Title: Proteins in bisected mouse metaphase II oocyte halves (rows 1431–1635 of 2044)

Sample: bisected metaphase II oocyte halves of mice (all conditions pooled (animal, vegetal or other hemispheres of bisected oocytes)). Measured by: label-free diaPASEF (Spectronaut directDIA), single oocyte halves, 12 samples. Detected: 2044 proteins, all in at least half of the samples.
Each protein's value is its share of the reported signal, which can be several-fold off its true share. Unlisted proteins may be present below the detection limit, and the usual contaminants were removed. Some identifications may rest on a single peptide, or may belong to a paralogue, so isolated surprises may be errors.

1431. Khdc1b – KH homology domain-containing protein 1B [64 ppm, seen in 10 of 12]
1432. Slc12a7 – Solute carrier family 12 member 7 [64 ppm, seen in 11 of 12]
1433. Mindy1 – Ubiquitin carboxyl-terminal hydrolase MINDY-1 [63 ppm]
1434. Mtarc2 – Mitochondrial amidoxime reducing component 2 [63 ppm, seen in 9 of 12]
1435. Sf3b2 – Splicing factor 3B subunit 2 [63 ppm, seen in 11 of 12]
1436. Zw10 – Centromere/kinetochore protein zw10 homolog [63 ppm]
1437. Arfip1 – Arfaptin-1 [63 ppm]
1438. Aldh16a1 – Aldehyde dehydrogenase family 16 member A1 [63 ppm, seen in 11 of 12]
1439. Tfrc – Transferrin receptor protein 1 [63 ppm]
1440. Ppm1b – Protein phosphatase 1B [63 ppm]
1441. Rhot2 – Mitochondrial Rho GTPase 2 [63 ppm]
1442. Pramel29 – PRAME-like 29 [63 ppm, seen in 10 of 12]
1443. Msh6 – DNA mismatch repair protein Msh6 [63 ppm, seen in 11 of 12]
1444. Dhodh – Dihydroorotate dehydrogenase (quinone), mitochondrial [63 ppm]
1445. Kpna3 – Importin subunit alpha-4 [62 ppm, seen in 10 of 12]
1446. Api5 – Apoptosis inhibitor 5 [62 ppm, seen in 11 of 12]
1447. Clint1 – Isoform of Q99KN9, Clathrin interactor 1 [62 ppm]
1448. Slc25a20 – Mitochondrial carnitine/acylcarnitine carrier protein [62 ppm, seen in 10 of 12]
1449. Psmb5 – Proteasome subunit beta type-5 [62 ppm, seen in 10 of 12]
1450. Natd1 – Protein NATD1 [62 ppm]
1451. Slc25a10 – Mitochondrial dicarboxylate carrier [62 ppm]
1452. Gfm1 – Elongation factor G, mitochondrial [61 ppm]
1453. Slc35a4 – Isoform of Q9D321, Probable UDP-sugar transporter protein SLC35A4 [61 ppm]
1454. Sfr1 – Swi5-dependent recombination DNA repair protein 1 homolog [61 ppm, seen in 11 of 12]
1455. Rae1 – mRNA export factor [61 ppm]
1456. Hmces – Abasic site processing protein HMCES [61 ppm]
1457. Hdac6 – Protein deacetylase HDAC6 [61 ppm]
1458. Usp14 – Ubiquitin carboxyl-terminal hydrolase 14 [61 ppm]
1459. Wee2 – Wee1-like protein kinase 2 [61 ppm]
1460. Nln – Neurolysin, mitochondrial [61 ppm]
1461. Mtx2 – Metaxin-2 [61 ppm, seen in 11 of 12]
1462. Cenpf – Centromere protein F [61 ppm]
1463. Wdr13 – WD repeat-containing protein 13 [60 ppm, seen in 10 of 12]
1464. Zranb2 – Zinc finger Ran-binding domain-containing protein 2 [60 ppm, seen in 10 of 12]
1465. Degs1 – Sphingolipid delta(4)-desaturase DES1 [60 ppm]
1466. Sbds – Ribosome maturation protein SBDS [60 ppm]
1467. Fbp2 – Fructose-1,6-bisphosphatase isozyme 2 [60 ppm, seen in 10 of 12]
1468. Ifitm3 – Interferon-induced transmembrane protein 3 [60 ppm, seen in 11 of 12]
1469. Nudcd2 – NudC domain-containing protein 2 [60 ppm, seen in 11 of 12]
1470. Tcl1b1 – Protein TCL1B1 [60 ppm, seen in 7 of 12]
1471. Hdlbp – Vigilin [60 ppm]
1472. Amdhd2 – N-acetylglucosamine-6-phosphate deacetylase [60 ppm]
1473. Sap30 – Histone deacetylase complex subunit SAP30 [60 ppm]
1474. Ddx39b – Spliceosome RNA helicase Ddx39b [60 ppm, seen in 11 of 12]
1475. Hnrnpdl – Heterogeneous nuclear ribonucleoprotein D-like [60 ppm]
1476. Arl1 – ADP-ribosylation factor-like protein 1 [60 ppm, seen in 10 of 12]
1477. Tubal3 – Tubulin alpha chain-like 3 [60 ppm, seen in 11 of 12]
1478. Rdh10 – Retinol dehydrogenase 10 [59 ppm, seen in 11 of 12]
1479. Cpne3 – Copine-3 [59 ppm, seen in 11 of 12]
1480. Psmd10 – 26S proteasome non-ATPase regulatory subunit 10 [59 ppm]
1481. Sdf2l1 – Stromal cell-derived factor 2-like protein 1 [59 ppm]
1482. RtcA – RNA 3'-terminal phosphate cyclase [59 ppm]
1483. Csnk2a1 – Casein kinase II subunit alpha [59 ppm]
1484. Rpa2 – Replication protein A 32 kDa subunit [59 ppm, seen in 9 of 12]
1485. Mettl7a3 – Methyltransferase-like 7A3 [59 ppm, seen in 10 of 12]
1486. Alkbh5 – RNA demethylase ALKBH5 [59 ppm]
1487. Kpna6 – Importin subunit alpha-7 [59 ppm, seen in 11 of 12]
1488. Abr – Active breakpoint cluster region-related protein [58 ppm]
1489. Sec62 – Translocation protein SEC62 [58 ppm, seen in 11 of 12]
1490. Rasa1 – RAS p21 protein activator 1 [58 ppm, seen in 11 of 12]
1491. Timm50 – Mitochondrial import inner membrane translocase subunit TIM50 [58 ppm, seen in 11 of 12]
1492. Kifc1 – Kinesin-like protein KIFC1 [58 ppm]
1493. Aoc3 – Amine oxidase [copper-containing] 3 [58 ppm, seen in 11 of 12]
1494. Slc4a1 – Band 3 anion transport protein [58 ppm, seen in 11 of 12]
1495. Ubxn4 – UBX domain-containing protein 4 [58 ppm]
1496. Dynlt1 – Dynein light chain Tctex-type 1 [58 ppm, seen in 11 of 12]
1497. Ttc1 – Tetratricopeptide repeat protein 1 [58 ppm]
1498. Pld1 – Isoform of Q9Z280, Phospholipase [58 ppm]
1499. Psmc3 – 26S proteasome regulatory subunit 6A [58 ppm]
1500. Ckmt2 – Creatine kinase S-type, mitochondrial [58 ppm, seen in 11 of 12]
1501. Pik3r4 – Phosphoinositide 3-kinase regulatory subunit 4 [58 ppm, seen in 11 of 12]
1502. Serpinh1 – Serpin H1 [57 ppm]
1503. Prpf19 – Pre-mRNA-processing factor 19 [57 ppm]
1504. Vps4a – Vacuolar protein sorting-associated protein 4A [57 ppm]
1505. Kif23 – Kinesin-like protein KIF23 [57 ppm]
1506. Fsd1 – Fibronectin type III and SPRY domain-containing protein 1 [57 ppm]
1507. Capn1 – Calpain-1 catalytic subunit [57 ppm]
1508. Ak3 – GTP:AMP phosphotransferase AK3, mitochondrial [57 ppm, seen in 9 of 12]
1509. Sf3b5 – Splicing factor 3B subunit 5 [57 ppm, seen in 11 of 12]
1510. Urod – Uroporphyrinogen decarboxylase [57 ppm, seen in 11 of 12]
1511. Ddt – D-dopachrome decarboxylase [57 ppm, seen in 8 of 12]
1512. Erp44 – Endoplasmic reticulum resident protein 44 [57 ppm]
1513. Matr3 – Matrin-3 [56 ppm, seen in 10 of 12]
1514. Uba1y – Ubiquitin-like modifier-activating enzyme 1 Y [56 ppm, seen in 11 of 12]
1515. Dnajc13 – Isoform of D4AFX7, DnaJ heat shock protein family (Hsp40) member C13 [56 ppm]
1516. Hsdl2 – Hydroxysteroid dehydrogenase-like protein 2 [56 ppm]
1517. Rcc2 – Protein RCC2 [56 ppm, seen in 10 of 12]
1518. Eefsec – Selenocysteine-specific elongation factor [56 ppm, seen in 11 of 12]
1519. Septin11 – Septin-11 [56 ppm]
1520. Wdr20 – WD repeat-containing protein 20 [56 ppm, seen in 11 of 12]
1521. Atp6v1d – V-type proton ATPase subunit D [56 ppm]
1522. Pnpo – Pyridoxine-5'-phosphate oxidase [56 ppm, seen in 11 of 12]
1523. Ctbp2 – C-terminal-binding protein 2 [56 ppm, seen in 11 of 12]
1524. Ndufa10 – NADH dehydrogenase [ubiquinone] 1 alpha subcomplex subunit 10, mitochondrial [56 ppm]
1525. Mcm7 – DNA replication licensing factor MCM7 [55 ppm]
1526. Mfge8 – Lactadherin [55 ppm, seen in 9 of 12]
1527. Ccdc69 – Coiled-coil domain-containing protein 69 [55 ppm]
1528. Os9 – Protein OS-9 [55 ppm]
1529. Noc2l – Nucleolar complex protein 2 homolog [55 ppm, seen in 10 of 12]
1530. Ube2a – Ubiquitin-conjugating enzyme E2 A [55 ppm, seen in 11 of 12]
1531. Ube2t – Ubiquitin-conjugating enzyme E2 T [55 ppm, seen in 11 of 12]
1532. Ap2a1 – AP-2 complex subunit alpha-1 [55 ppm]
1533. Gpx1 – Glutathione peroxidase 1 [55 ppm]
1534. Cbx1 – Chromobox protein homolog 1 [55 ppm, seen in 10 of 12]
1535. Tpm2 – Tropomyosin beta chain [55 ppm, seen in 7 of 12]
1536. Ldhd – Probable D-lactate dehydrogenase, mitochondrial [54 ppm]
1537. Uchl5 – Ubiquitin carboxyl-terminal hydrolase isozyme L5 [54 ppm, seen in 11 of 12]
1538. Csrp1 – Cysteine and glycine-rich protein 1 [54 ppm]
1539. Atad3a – ATPase family AAA domain-containing protein 3A [54 ppm]
1540. Synj2bp – Synaptojanin-2-binding protein [54 ppm]
1541. Wars1 – Tryptophan--tRNA ligase, cytoplasmic [54 ppm]
1542. Lsm12 – Protein LSM12 [54 ppm, seen in 10 of 12]
1543. Ndufs3 – NADH dehydrogenase [ubiquinone] iron-sulfur protein 3, mitochondrial [54 ppm, seen in 11 of 12]
1544. Ccdc47 – PAT complex subunit CCDC47 [54 ppm, seen in 9 of 12]
1545. Amacr – Alpha-methylacyl-CoA racemase [54 ppm, seen in 10 of 12]
1546. Rnf220 – E3 ubiquitin-protein ligase Rnf220 [54 ppm]
1547. Pik3c3 – Phosphatidylinositol 3-kinase catalytic subunit type 3 [54 ppm, seen in 10 of 12]
1548. Kars1 – Lysine--tRNA ligase [54 ppm, seen in 11 of 12]
1549. RTRAF – RNA transcription, translation and transport factor protein [54 ppm, seen in 11 of 12]
1550. Gbp4 – Guanylate-binding protein 4 [54 ppm, seen in 9 of 12]
1551. Acat2 – Acetyl-CoA acetyltransferase, cytosolic [54 ppm, seen in 9 of 12]
1552. Pnp – Purine nucleoside phosphorylase [53 ppm]
1553. Nutf2 – Nuclear transport factor 2 [53 ppm, seen in 7 of 12]
1554. Ugp2 – UTP--glucose-1-phosphate uridylyltransferase [53 ppm]
1555. Mthfd2 – Bifunctional methylenetetrahydrofolate dehydrogenase/cyclohydrolase, mitochondrial [53 ppm]
1556. Oxct1 – Succinyl-CoA:3-ketoacid coenzyme A transferase 1, mitochondrial [53 ppm]
1557. Rpe – Ribulose-phosphate 3-epimerase [53 ppm]
1558. Mcm6 – DNA replication licensing factor MCM6 [53 ppm]
1559. Vapb – Vesicle-associated membrane protein-associated protein B [53 ppm, seen in 11 of 12]
1560. Pex13 – Peroxisomal membrane protein PEX13 [53 ppm]
1561. Rabggta – Geranylgeranyl transferase type-2 subunit alpha [53 ppm, seen in 10 of 12]
1562. Osbp – Oxysterol-binding protein 1 [53 ppm]
1563. Tyms – Thymidylate synthase [52 ppm, seen in 10 of 12]
1564. Dcp1a – mRNA-decapping enzyme 1A [52 ppm]
1565. Srprb – Signal recognition particle receptor subunit beta [52 ppm]
1566. Aimp2 – Aminoacyl tRNA synthase complex-interacting multifunctional protein 2 [52 ppm, seen in 11 of 12]
1567. Hsd17b7 – 3-keto-steroid reductase/17-beta-hydroxysteroid dehydrogenase 7 [52 ppm]
1568. Baiap2l1 – BAR/IMD domain-containing adapter protein 2-like 1 [52 ppm, seen in 11 of 12]
1569. Arhgap12 – Rho GTPase-activating protein 12 [51 ppm]
1570. Gnas – Guanine nucleotide-binding protein G(s) subunit alpha isoforms short [51 ppm, seen in 11 of 12]
1571. Fxn – Frataxin, mitochondrial [51 ppm, seen in 9 of 12]
1572. Efcab14 – EF-hand calcium-binding domain-containing protein 14 [51 ppm, seen in 10 of 12]
1573. Serpina3k – Serine protease inhibitor A3K [51 ppm, seen in 11 of 12]
1574. Lypla2 – Acyl-protein thioesterase 2 [51 ppm]
1575. Ube2o – (E3-independent) E2 ubiquitin-conjugating enzyme UBE2O [51 ppm]
1576. Tra2b – Transformer-2 protein homolog beta [51 ppm, seen in 11 of 12]
1577. Kntc1 – Kinetochore-associated protein 1 [51 ppm, seen in 11 of 12]
1578. Wipi2 – WD repeat domain phosphoinositide-interacting protein 2 [51 ppm, seen in 11 of 12]
1579. Cttn – Src substrate cortactin [51 ppm]
1580. Czib – CXXC motif containing zinc binding protein [51 ppm, seen in 11 of 12]
1581. Abcd3 – ATP-binding cassette sub-family D member 3 [50 ppm]
1582. Dcaf11 – DDB1- and CUL4-associated factor 11 [50 ppm, seen in 11 of 12]
1583. Myom2 – Myomesin 2 [50 ppm, seen in 11 of 12]
1584. Psma4 – Proteasome subunit alpha type-4 [50 ppm, seen in 11 of 12]
1585. Tsn – Translin [50 ppm, seen in 11 of 12]
1586. Coro1c – Coronin-1C [50 ppm]
1587. Prkaa1 – 5'-AMP-activated protein kinase catalytic subunit alpha-1 [50 ppm]
1588. Lsm4 – U6 snRNA-associated Sm-like protein LSm4 [50 ppm, seen in 8 of 12]
1589. Dync1li1 – Cytoplasmic dynein 1 light intermediate chain 1 [50 ppm]
1590. Snrnp70 – U1 small nuclear ribonucleoprotein 70 kDa [50 ppm, seen in 10 of 12]
1591. Sall4 – Sal-like protein 4 [50 ppm]
1592. Mtx1 – Metaxin-1 [50 ppm, seen in 11 of 12]
1593. Btg4 – Protein BTG4 [50 ppm, seen in 11 of 12]
1594. Rab8a – Ras-related protein Rab-8A [50 ppm, seen in 11 of 12]
1595. Ppp1cc – Serine/threonine-protein phosphatase PP1-gamma catalytic subunit [50 ppm, seen in 11 of 12]
1596. Psmd4 – 26S proteasome non-ATPase regulatory subunit 4 [49 ppm]
1597. Rbpms2 – RNA-binding protein with multiple splicing 2 [49 ppm, seen in 11 of 12]
1598. Entpd6 – Ectonucleoside triphosphate diphosphohydrolase 6 [49 ppm, seen in 10 of 12]
1599. Snrnp200 – U5 small nuclear ribonucleoprotein 200 kDa helicase [49 ppm, seen in 11 of 12]
1600. Sumo1 – Small ubiquitin-related modifier 1 [49 ppm, seen in 8 of 12]
1601. Nck1 – SH2/SH3 adapter protein Nck1 [49 ppm, seen in 8 of 12]
1602. Psma2 – Proteasome subunit alpha type-2 [49 ppm, seen in 10 of 12]
1603. Hscb – Iron-sulfur cluster co-chaperone protein HscB [49 ppm, seen in 9 of 12]
1604. Plxnb2 – Plexin-B2 [49 ppm]
1605. Paip2b – Polyadenylate-binding protein-interacting protein 2B [49 ppm, seen in 11 of 12]
1606. Lancl2 – LanC-like protein 2 [49 ppm]
1607. Acot9 – Acyl-coenzyme A thioesterase 9, mitochondrial [49 ppm, seen in 11 of 12]
1608. Pin1rt1 – Peptidyl-prolyl cis-trans isomerase [48 ppm]
1609. Amn1 – Protein AMN1 homolog [48 ppm]
1610. Pfas – Phosphoribosylformylglycinamidine synthase [48 ppm, seen in 10 of 12]
1611. Scamp2 – Secretory carrier-associated membrane protein 2 [48 ppm, seen in 11 of 12]
1612. Twf1 – Twinfilin-1 [48 ppm, seen in 11 of 12]
1613. Pgp – Glycerol-3-phosphate phosphatase [48 ppm]
1614. Mbnl1 – Isoform of Q9JKP5, Muscleblind-like protein 1 [48 ppm, seen in 8 of 12]
1615. Ewsr1 – RNA-binding protein EWS [48 ppm]
1616. Ppme1 – Protein phosphatase methylesterase 1 [48 ppm]
1617. Elavl1 – ELAV-like protein 1 [48 ppm]
1618. Msra – Mitochondrial peptide methionine sulfoxide reductase [48 ppm]
1619. Thnsl1 – Threonine synthase-like 1 [48 ppm, seen in 11 of 12]
1620. Itgb1 – Integrin beta-1 [48 ppm, seen in 11 of 12]
1621. Cd2bp2 – CD2 antigen cytoplasmic tail-binding protein 2 [48 ppm, seen in 10 of 12]
1622. Vars1 – Valine--tRNA ligase [48 ppm]
1623. Ptgr1 – Prostaglandin reductase 1 [47 ppm, seen in 10 of 12]
1624. Kynu – Kynureninase [47 ppm, seen in 10 of 12]
1625. Mesd – LRP chaperone MESD [47 ppm, seen in 11 of 12]
1626. Txndc12 – Thioredoxin domain-containing protein 12 [47 ppm]
1627. Elavl2 – ELAV-like protein 2 [47 ppm, seen in 9 of 12]
1628. Rrm1 – Ribonucleoside-diphosphate reductase large subunit [47 ppm]
1629. Sec31a – Protein transport protein Sec31A [47 ppm]
1630. Ppid – Peptidyl-prolyl cis-trans isomerase D [47 ppm, seen in 11 of 12]
1631. Arhgef16 – Rho guanine nucleotide exchange factor 16 [47 ppm, seen in 10 of 12]
1632. Nrdc – Nardilysin [47 ppm]
1633. Fmnl3 – Formin-like protein 3 [46 ppm, seen in 10 of 12]
1634. Akr1c6/Akr1c18/Akr1c21 – Estradiol 17 beta-dehydrogenase 5 [46 ppm, seen in 6 of 12]
1635. Parp12 – Protein mono-ADP-ribosyltransferase PARP12 [46 ppm]